A0A1D5P5W8 – Uncharacterized protein, Gallus gallus

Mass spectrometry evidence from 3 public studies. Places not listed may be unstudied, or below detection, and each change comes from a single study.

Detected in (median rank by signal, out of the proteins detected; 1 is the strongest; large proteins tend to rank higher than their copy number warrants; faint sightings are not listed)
- chondrogenic micromass culture; rank 1800 of 5900 (1 study)
- midbrain; rank 2600 of 5800 (1 study)

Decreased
- day 15 vs day 1 of chondrogenic culture — chondrogenic micromass cultures from chicken embryonic limb bud chondroprogenitor cells — 2.4× (n=3)

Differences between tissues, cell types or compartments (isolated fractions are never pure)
- migrasomes (collagen) vs cell body — Gallus gallus embryo cells — 1.8× lower (n=3)
- migrasomes (trypsin) vs cell body — Gallus gallus embryo cells — 2× lower (n=2)